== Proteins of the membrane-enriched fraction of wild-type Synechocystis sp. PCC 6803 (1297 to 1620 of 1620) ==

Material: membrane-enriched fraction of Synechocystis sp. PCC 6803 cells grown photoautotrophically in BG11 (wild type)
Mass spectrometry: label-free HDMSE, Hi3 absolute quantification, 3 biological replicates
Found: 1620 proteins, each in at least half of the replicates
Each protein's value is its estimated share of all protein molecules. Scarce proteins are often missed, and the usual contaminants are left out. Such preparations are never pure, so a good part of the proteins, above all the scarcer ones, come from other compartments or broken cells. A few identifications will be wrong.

1297. slr1919 (Uncharacterized protein slr1919); 51 ppm
1298. slr0328 (Putative low molecular weight protein-tyrosine-phosphatase slr0328); 51 ppm
1299. ssl2667 (NifU protein); 51 ppm
1300. sll8007 (DUF5615 domain-containing protein); 51 ppm
1301. spkF (Serine/threonine-protein kinase F); 51 ppm
1302. glpD (Glycerol-3-phosphate dehydrogenase); 50 ppm
1303. sll0071 (Sll0071 protein); 50 ppm
1304. slr0815 (Slr0815 protein); 50 ppm
1305. slr1818 (Slr1818 protein); 50 ppm
1306. parC (DNA topoisomerase 4 subunit A); 50 ppm
1307. sll1272 (Sll1272 protein); 50 ppm
1308. slr1150 (Slr1150 protein); 49 ppm
1309. slr1748 (Slr1748 protein); 49 ppm
1310. sll1879 (Ycf55-like protein); 49 ppm
1311. nrdR (Transcriptional repressor NrdR); 49 ppm
1312. accB (Biotin carboxyl carrier protein of acetyl-CoA carboxylase); 49 ppm
1313. sll0555 (Methionine aminopeptidase C); 49 ppm
1314. slr0351 (Slr0351 protein); 49 ppm
1315. nlpD (Lipoprotein NlpD); 49 ppm
1316. slr1932 (Slr1932 protein); 49 ppm
1317. cpcF (Phycocyanin alpha phycocyanobilin lyase CpcF); 49 ppm
1318. sll1571 (Sll1571 protein); 49 ppm
1319. sll1764 (Sll1764 protein); 48 ppm
1320. lim17 (LIM17 protein); 48 ppm
1321. hemJ (Protoporphyrinogen IX oxidase); 48 ppm
1322. sll5128 (Uncharacterized protein); 48 ppm
1323. sll1459 (Putative 5'-nucleotidase alr3139); 48 ppm
1324. sll1092 (Sll1092 protein); 48 ppm
1325. cbiF (Precorrin methylase); 47 ppm
1326. slr0121 (Slr0121 protein); 47 ppm
1327. sll1624 (Regulatory components of sensory transduction system); 47 ppm
1328. ssl3291 (Ssl3291 protein); 47 ppm
1329. slr1752 (Slr1752 protein); 47 ppm
1330. sll1004 (Sll1004 protein); 47 ppm
1331. pheA (Prephenate dehydratase); 47 ppm
1332. slr0634 (Slr0634 protein); 47 ppm
1333. ssr2047 (Ssr2047 protein); 47 ppm
1334. sll0141 (Sll0141 protein); 46 ppm
1335. slr1340 (Slr1340 protein); 46 ppm
1336. corA (Magnesium transport protein CorA); 46 ppm
1337. sll1541 (Apocarotenoid-15,15'-oxygenase); 46 ppm
1338. slr0454 (Cation or drug efflux system protein); 46 ppm
1339. sll1041 (ABC transporter); 45 ppm
1340. sll1911 (Sll1911 protein); 45 ppm
1341. sll0546 (Uncharacterized protein sll0546); 45 ppm
1342. slr0816 (Slr0816 protein); 45 ppm
1343. slr0516 (Uncharacterized protein slr0516); 45 ppm
1344. slr0145 (Slr0145 protein); 45 ppm
1345. slr1071 (Slr1071 protein); 45 ppm
1346. sll0350 (Sll0350 protein); 44 ppm
1347. slr1927 (Slr1927 protein); 44 ppm
1348. slr0236 (Slr0236 protein); 44 ppm
1349. slr0569 (Slr0569 protein); 43 ppm
1350. slr1982 (CheY subfamily); 43 ppm
1351. sll0085 (Sll0085 protein); 43 ppm
1352. frr (Ribosome-recycling factor); 43 ppm
1353. slr0207 (Slr0207 protein); 43 ppm
1354. stpA (Glucosylglycerol-phosphate phosphatase); 43 ppm
1355. slr1431 (Slr1431 protein); 43 ppm
1356. ama (N-acyl-L-amino acid amidohydrolase); 43 ppm
1357. slr0615 (ABC transporter); 43 ppm
1358. menG (2-phytyl-1,4-naphtoquinone methyltransferase); 43 ppm
1359. slr0245 (Uncharacterized protein slr0245); 43 ppm
1360. slr1039 (Slr1039 protein); 43 ppm
1361. sll1276 (ABC transporter); 42 ppm
1362. sll0034 (Sll0034 protein); 42 ppm
1363. slr1686 (Slr1686 protein); 42 ppm
1364. ssl2009 (Thylakoid membrane protein ssl2009); 42 ppm
1365. sll1286 (Sll1286 protein); 42 ppm
1366. slr1970 (Slr1970 protein); 41 ppm
1367. slr0023 (Slr0023 protein); 41 ppm
1368. phaE (Poly(3-hydroxyalkanoate) polymerase subunit PhaE); 41 ppm
1369. slr0303 (Slr0303 protein); 41 ppm
1370. cysE (Serine acetyltransferase); 41 ppm
1371. slr0643 (Slr0643 protein); 40 ppm
1372. slr1419 (Uncharacterized SufE-like protein slr1419); 40 ppm
1373. trmD (tRNA (guanine-N(1)-)-methyltransferase); 40 ppm
1374. desC (sn-1 stearoyl-lipid 9-desaturase); 40 ppm
1375. slr0903 (Uncharacterized protein slr0903); 40 ppm
1376. sll1608 (Sll1608 protein); 39 ppm
1377. slr0666 (Slr0666 protein); 39 ppm
1378. slr0468 (Slr0468 protein); 39 ppm
1379. todF (2-hydroxy-6-oxohepta-2_4-dienoate hydrolase); 39 ppm
1380. slr1875 (Uncharacterized protein slr1875); 39 ppm
1381. slr1762 (Slr1762 protein); 39 ppm
1382. slr0440 (Slr0440 protein); 39 ppm
1383. kaiC2 (Circadian clock protein KaiC2); 38 ppm
1384. sll1358 (Sll1358 protein); 38 ppm
1385. trmB (tRNA (guanine-N(7)-)-methyltransferase); 38 ppm
1386. sll1473 (Sll1473 protein); 38 ppm
1387. slr1681 (Slr1681 protein); 38 ppm
1388. slr0361 (Uncharacterized RNA pseudouridine synthase slr0361); 38 ppm
1389. sll1699 (Extracellular solute-binding protein); 38 ppm
1390. cysR (Regulatory protein CysR homolog); 37 ppm
1391. ctpA (Carboxyl-terminal-processing protease); 37 ppm
1392. sll1222 (Sll1222 protein); 37 ppm
1393. slr5058 (Slr5058 protein); 37 ppm
1394. cscK (Fructokinase); 37 ppm
1395. sll0772 (Uncharacterized protein sll0772); 37 ppm
1396. slr1939 (Slr1939 protein); 37 ppm
1397. slr1573 (Purine nucleoside phosphorylase slr1573); 37 ppm
1398. slr1053 (Slr1053 protein); 37 ppm
1399. sll0572 (Sll0572 protein); 37 ppm
1400. cbiH (Precorrin methylase); 37 ppm
1401. ycf22 (Ycf22 protein); 37 ppm
1402. truB (tRNA pseudouridine synthase B); 36 ppm
1403. slr0544 (ABC transporter); 36 ppm
1404. queE (7-carboxy-7-deazaguanine synthase); 36 ppm
1405. pdxA (4-hydroxythreonine-4-phosphate dehydrogenase); 36 ppm
1406. sll5080 (Non-heme chloroperoxidase); 36 ppm
1407. ssl0787 (Ssl0787 protein); 36 ppm
1408. sll1446 (Sll1446 protein); 36 ppm
1409. tmk (Thymidylate kinase); 36 ppm
1410. gloA (Probable lactoylglutathione lyase); 36 ppm
1411. sll1138 (Sll1138 protein); 36 ppm
1412. slr1398 (Slr1398 protein); 36 ppm
1413. slr0959 (Slr0959 protein); 36 ppm
1414. slr0458 (Slr0458 protein); 36 ppm
1415. slr0386 (Slr0386 protein); 35 ppm
1416. sll0023 (Sll0023 protein); 35 ppm
1417. slr6013 (Slr6013 protein); 35 ppm
1418. slr1699 (Slr1699 protein); 35 ppm
1419. cpcE (Phycocyanobilin lyase subunit alpha); 35 ppm
1420. sll1870 (ABC transporter); 35 ppm
1421. sll0867 (Sll0867 protein); 35 ppm
1422. sll6093 (ParA family chromosome partitioning protein); 34 ppm
1423. slr0354 (ABC transporter); 34 ppm
1424. slr0535 (Serine proteinase); 34 ppm
1425. psr (Regulation of penicillin binding protein 5 production); 34 ppm
1426. sll1687 (Sll1687 protein); 34 ppm
1427. slr0060 (Slr0060 protein); 34 ppm
1428. sll1304 (Probable ketose 3-epimerase); 33 ppm
1429. slr0317 (Slr0317 protein); 33 ppm
1430. sll1369 (Sll1369 protein); 33 ppm
1431. ssl1918 (Ssl1918 protein); 33 ppm
1432. sll0547 (Sll0547 protein); 32 ppm
1433. slr6044 (Slr6044 protein); 32 ppm
1434. murI (Glutamate racemase); 32 ppm
1435. slr1692 (Slr1692 protein); 32 ppm
1436. sll1151 (Sll1151 protein); 32 ppm
1437. slr1572 (Slr1572 protein); 32 ppm
1438. sll1174 (Sll1174 protein); 32 ppm
1439. nnr (Bifunctional NAD(P)H-hydrate repair enzyme Nnr); 32 ppm
1440. sll0501 (Uncharacterized glycosyltransferase sll0501); 32 ppm
1441. slr1567 (Slr1567 protein); 32 ppm
1442. sll1902 (Sll1902 protein); 31 ppm
1443. slr1414 (Sensory transduction histidine kinase); 31 ppm
1444. sll1897 (Sll1897 protein); 31 ppm
1445. mrcB (Penicillin-binding protein 1B); 31 ppm
1446. slr0882 (Slr0882 protein); 31 ppm
1447. fumC (Fumarate hydratase class II); 31 ppm
1448. slr1357 (Transposase); 30 ppm
1449. slr6096 (Slr6096 protein); 30 ppm
1450. sll0008 (Sll0008 protein); 30 ppm
1451. slr1911 (Slr1911 protein); 30 ppm
1452. sll0790 (Sensory transduction histidine kinase); 30 ppm
1453. sll8049 (Type I site-specific deoxyribonuclease chain R); 30 ppm
1454. sll0055 (Processing protease); 30 ppm
1455. sll0283 (Sll0283 protein); 30 ppm
1456. crtO (B-carotene ketolase); 30 ppm
1457. sll1766 (Uncharacterized protein sll1766); 30 ppm
1458. glcF (Glycolate oxidase subunit (Fe-S) protein); 30 ppm
1459. gloB (Hydroxyacylglutathione hydrolase); 30 ppm
1460. sll0182 (Uncharacterized ABC transporter ATP-binding protein sll0182); 30 ppm
1461. sll0216 (Sll0216 protein); 29 ppm
1462. slr1474 (Slr1474 protein); 29 ppm
1463. slr0953 (Slr0953 protein); 29 ppm
1464. slr1859 (Anti-sigma factor antagonist); 29 ppm
1465. sll1025 (Sll1025 protein); 29 ppm
1466. sll1253 (A-adding tRNA nucleotidyltransferase); 29 ppm
1467. sll0815 (Sll0815 protein); 29 ppm
1468. ribF (Bifunctional riboflavin kinase/FMN adenylyltransferase); 29 ppm
1469. sll5042 (Sll5042 protein); 29 ppm
1470. slr1577 (Segregation and condensation protein B); 29 ppm
1471. slr5127 (Uncharacterized protein); 29 ppm
1472. slr1724 (Slr1724 protein); 29 ppm
1473. sll0509 (Ap-4-A phosphorylase II); 28 ppm
1474. bioF (Putative 8-amino-7-oxononanoate synthase); 28 ppm
1475. slr0594 (Slr0594 protein); 28 ppm
1476. cyp120 (Putative cytochrome P450 120); 28 ppm
1477. futA2 (Iron uptake protein A2); 28 ppm
1478. slr0601 (Slr0601 protein); 28 ppm
1479. cbaB (3-chlorobenzoate-3_4-dioxygenase); 28 ppm
1480. sll1892 (Sll1892 protein); 27 ppm
1481. fni (Isopentenyl-diphosphate delta-isomerase); 27 ppm
1482. slr1428 (Slr1428 protein); 27 ppm
1483. mnmA (tRNA-specific 2-thiouridylase MnmA); 27 ppm
1484. slr1085 (Slr1085 protein); 27 ppm
1485. dnaE-N (DNA polymerase III subunit alpha); 27 ppm
1486. slr1977 (Slr1977 protein); 27 ppm
1487. sll1107 (Sll1107 protein); 27 ppm
1488. slr0443 (Slr0443 protein); 27 ppm
1489. rfbW (Mannosyl transferase); 26 ppm
1490. sepF (Cell division protein SepF); 26 ppm
1491. phoA (Alkaline phosphatase); 26 ppm
1492. slr1122 (Slr1122 protein); 26 ppm
1493. sll1623 (ABC transporter); 26 ppm
1494. sll1507 (Sll1507 protein); 26 ppm
1495. slr6097 (Type I site-specific deoxyribonuclease); 26 ppm
1496. sll5048 (Sll5048 protein); 26 ppm
1497. slr6058 (Slr6058 protein); 26 ppm
1498. slr2016 (Slr2016 protein); 26 ppm
1499. slr1301 (Slr1301 protein); 26 ppm
1500. ftsI (Penicillin-binding protein); 26 ppm
1501. ssl3177 (Uncharacterized protein ssl3177); 26 ppm
1502. cbbZp (Phosphoglycolate phosphatase); 25 ppm
1503. sll1387 (Sll1387 protein); 25 ppm
1504. rnz (Ribonuclease Z); 25 ppm
1505. sll1647 (Sll1647 protein); 25 ppm
1506. slr0748 (Slr0748 protein); 25 ppm
1507. sll0286 (Uncharacterized N-acetyltransferase ycf52-like); 25 ppm
1508. slr0880 (Secreted protein MPB70); 25 ppm
1509. slr0325 (Slr0325 protein); 25 ppm
1510. sll1582 (Sll1582 protein); 25 ppm
1511. sll1265 (Sll1265 protein); 25 ppm
1512. sll0540 (Sll0540 protein); 25 ppm
1513. narB (Nitrate reductase); 24 ppm
1514. nhaS5 (Na(+)/H(+) antiporter NhaS5); 24 ppm
1515. rlmN (Probable dual-specificity RNA methyltransferase RlmN); 24 ppm
1516. sll1527 (Sll1527 protein); 24 ppm
1517. sll1677 (Spore maturation protein B); 24 ppm
1518. ureE (Urease accessory protein UreE); 24 ppm
1519. sll1618 (Sll1618 protein); 24 ppm
1520. slr1562 (Probable glutaredoxin slr1562); 23 ppm
1521. slr1243 (Slr1243 protein); 23 ppm
1522. ggt (Glutathione hydrolase proenzyme); 23 ppm
1523. sll1366 (Helicase of the snf2/rad54 family); 23 ppm
1524. ispD (2-C-methyl-D-erythritol 4-phosphate cytidylyltransferase); 23 ppm
1525. sll1584 (Sll1584 protein); 23 ppm
1526. sll0321 (Sll0321 protein); 23 ppm
1527. bgl (Beta-glucosidase); 23 ppm
1528. sll1491 (Uncharacterized WD repeat-containing protein sll1491); 23 ppm
1529. sll1233 (Sll1233 protein); 22 ppm
1530. slr0064 (Putative RNA methyltransferase slr0064); 22 ppm
1531. slr1406 (Slr1406 protein); 22 ppm
1532. sll1771 (Sll1771 protein); 22 ppm
1533. slr1552 (Slr1552 protein); 22 ppm
1534. sll0789 (OmpR subfamily); 22 ppm
1535. rfbC (dTDP-4-dehydrorhamnose 3_5-epimerase); 22 ppm
1536. ams1 (Alpha-mannosidase); 22 ppm
1537. slr1167 (Uncharacterized oxidoreductase slr1167); 22 ppm
1538. slr1409 (WD repeat-containing protein slr1409); 22 ppm
1539. slr2052 (Slr2052 protein); 22 ppm
1540. sll1672 (Hybrid sensory kinase); 22 ppm
1541. slr0326 (Slr0326 protein); 21 ppm
1542. slr0773 (Slr0773 protein); 21 ppm
1543. ribD (Riboflavin biosynthesis protein RibD); 21 ppm
1544. sll0938 (Aspartate transaminase); 21 ppm
1545. xylR (Xylose repressor); 21 ppm
1546. sll1229 (Hybrid sensory kinase); 21 ppm
1547. hsp17 (16.6 kDa small heat shock protein_ molecular chaperon); 21 ppm
1548. slr2125 (Slr2125 protein); 21 ppm
1549. coaE (Dephospho-CoA kinase); 21 ppm
1550. nhaS2 (Na(+)/H(+) antiporter NhaS2); 20 ppm
1551. sll7063 (CRISPR type III-associated protein domain-containing protein); 20 ppm
1552. pma1 (Cation-transporting ATPase pma1); 20 ppm
1553. slr2011 (Slr2011 protein); 20 ppm
1554. sll7065 (CRISPR type III-associated protein domain-containing protein); 20 ppm
1555. chlN (Light-independent protochlorophyllide reductase subunit N); 20 ppm
1556. mnmE (tRNA modification GTPase MnmE); 20 ppm
1557. slr1070 (Slr1070 protein); 19 ppm
1558. hpcE (5-oxo-1_2_5-tricarboxilic-3-penten acid decarboxilase/isomer); 19 ppm
1559. slr2124 (Short-chain alcohol dehydrogenase family); 19 ppm
1560. sll1938 (Sll1938 protein); 19 ppm
1561. rimP (Ribosome maturation factor RimP); 19 ppm
1562. slr1998 (Slr1998 protein); 18 ppm
1563. spkD (Serine/threonine-protein kinase D); 17 ppm
1564. sll0173 (Virginiamycin B lyase); 17 ppm
1565. slr6049 (Slr6049 protein); 17 ppm
1566. sll0641 (Sll0641 protein); 17 ppm
1567. rbcX (RuBisCO chaperone RbcX); 16 ppm
1568. slr1508 (Slr1508 protein); 16 ppm
1569. slr1799 (Slr1799 protein); 16 ppm
1570. mutS2 (Endonuclease MutS2); 16 ppm
1571. sll0828 (Putative amidase); 16 ppm
1572. slr6014 (Slr6014 protein); 16 ppm
1573. cry (Cryptochrome DASH); 16 ppm
1574. slr2015 (Slr2015 protein); 15 ppm
1575. sll0556 (Sll0556 protein); 15 ppm
1576. smc (Chromosome partition protein Smc); 15 ppm
1577. slr2019 (ABC transporter); 15 ppm
1578. slr1819 (Uncharacterized protein slr1819); 15 ppm
1579. trmJ (tRNA (cytidine/uridine-2'-O-)-methyltransferase TrmJ); 15 ppm
1580. sll0449 (Sll0449 protein); 15 ppm
1581. slr0069 (Slr0069 protein); 14 ppm
1582. slr1575 (Slr1575 protein); 14 ppm
1583. tsaE (tRNA threonylcarbamoyladenosine biosynthesis protein TsaE); 14 ppm
1584. yefA (GDP-D-mannose dehydratase); 14 ppm
1585. icfG (Protein IcfG); 14 ppm
1586. slr1820 (Slr1820 protein); 14 ppm
1587. mrnC (Mini-ribonuclease 3); 14 ppm
1588. slr1628 (Slr1628 protein); 13 ppm
1589. hflX (GTPase HflX); 13 ppm
1590. sll1592 (NarL subfamily); 13 ppm
1591. gtr (Glucose transport protein); 13 ppm
1592. slr7080 (CRISPR-associated protein Csx3); 13 ppm
1593. slr2059 (Ferredoxin); 13 ppm
1594. sll1516 (Sll1516 protein); 12 ppm
1595. slr7023 (Slr7023 protein); 12 ppm
1596. slr1324 (Hybrid sensory kinase); 11 ppm
1597. sll1455 (Sll1455 protein); 11 ppm
1598. slr0588 (Slr0588 protein); 11 ppm
1599. slr1087 (Slr1087 protein); 11 ppm
1600. sll1552 (Sll1552 protein); 10 ppm
1601. sasA (Adaptive-response sensory kinase SasA); 10 ppm
1602. slr0845 (Slr0845 protein); 10 ppm
1603. sll7029 (Sll7029 protein); 9.8 ppm
1604. slr1566 (Slr1566 protein); 9.8 ppm
1605. sll6060 (Sll6060 protein); 9.7 ppm
1606. slr0935 (Slr0935 protein); 9.1 ppm
1607. kaiB2 (Circadian clock protein KaiB2); 7.9 ppm
1608. sll1921 (Sll1921 protein); 7.4 ppm
1609. coaBC (Coenzyme A biosynthesis bifunctional protein CoaBC); 7.3 ppm
1610. sll1496 (Mannose-1-phosphate guanyltransferase); 6.3 ppm
1611. slr0358 (Slr0358 protein); 6.2 ppm
1612. glmM (Phosphoglucosamine mutase); 5.9 ppm
1613. coaX (Type III pantothenate kinase); 4.5 ppm
1614. slr6001 (Two-component hybrid sensor and regulator); 4 ppm
1615. slr5111 (Uncharacterized protein); 3.6 ppm
1616. cysA (Sulfate/thiosulfate import ATP-binding protein CysA); 3.4 ppm
1617. sll6053 (Sll6053 protein); 3.1 ppm
1618. fhuA (Ferrichrome-iron receptor); 3 ppm
1619. slr0042 (Slr0042 protein); 2.1 ppm
1620. slr6011 (Slr6011 protein); 1.8 ppm